## Threonyl-tRNA synthetase (TARS1) in Oryctolagus cuniculus

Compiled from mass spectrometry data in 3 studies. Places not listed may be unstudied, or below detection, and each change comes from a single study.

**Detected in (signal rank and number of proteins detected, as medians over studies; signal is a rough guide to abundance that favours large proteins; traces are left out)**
- heart left ventricle  no. 660 of 4300 (1 study)
- liver (Oryctolagus cuniculus with Rabbit haemorrhagic disease virus)  no. 400 of 1200 (1 study)
- liver  no. 400 of 1100 (1 study)

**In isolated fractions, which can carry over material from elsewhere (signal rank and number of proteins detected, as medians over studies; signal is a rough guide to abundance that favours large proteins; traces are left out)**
- brain, extracellular vesicles  no. 320 of 1600 (1 study)